TG 14:1_16:1_17:1

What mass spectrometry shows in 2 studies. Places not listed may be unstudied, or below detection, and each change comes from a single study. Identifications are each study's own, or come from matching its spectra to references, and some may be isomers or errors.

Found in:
• Angus cells (Canis lupus familiaris) | 1 study
• C2 cells (Canis lupus familiaris) | 1 study
• CMT27 cells (Canis lupus familiaris) | 1 study
• OSA8 cells (Canis lupus familiaris) | 1 study
• white adipose tissue (Homo sapiens) | 1 study